**Indole-3-ethanol**

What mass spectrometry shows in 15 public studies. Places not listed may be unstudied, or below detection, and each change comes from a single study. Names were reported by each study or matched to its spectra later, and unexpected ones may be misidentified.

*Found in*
urine (Homo sapiens)  2 studies
liver (Mus musculus)  2 studies
blood (Homo sapiens)  1 study
blood plasma (Homo sapiens)  1 study
feces (Homo sapiens)  1 study
cecum (Mus musculus)  1 study
cecum (Mus musculus with microbial community)  1 study
hypothalamus neurons (Mus musculus)  1 study
cecal contents (Mus musculus)  1 study
kidney (Mus musculus)  1 study
3T3-L1 cells (Mus musculus)  1 study
small intestine contents (microbial community with Mus musculus)  1 study
cecal contents (microbial community with Mus musculus)  1 study
feces (microbial community with Mus musculus)  1 study

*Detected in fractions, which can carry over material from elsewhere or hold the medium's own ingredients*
cultured cells, culture medium (Bacteroides uniformis)  1 study
culture medium (Mus musculus)  1 study

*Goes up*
fiber-rich vs fiber-free diet, both colonized with 14SM, in cecal contents of BALB/c mice colonized with a 14-member synthetic human gut microbiota: 1.7-fold (n=4)
14SM colonization vs germ-free, both on fiber-rich diet, in cecal contents of BALB/c mice colonized with a 14-member synthetic human gut microbiota vs cecal contents of germ-free BALB/c mice: 1.6-fold (n=4)

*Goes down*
MDI differentiation day 2 vs undifferentiated, in mouse 3T3-L1 cells: quantified only in Day 0 (n=3)
MDI differentiation day 4 vs undifferentiated, in mouse 3T3-L1 cells: quantified only in Day 0 (n=3)
MDI differentiation day 8 vs undifferentiated, in mouse 3T3-L1 cells: quantified only in Day 0 (n=3)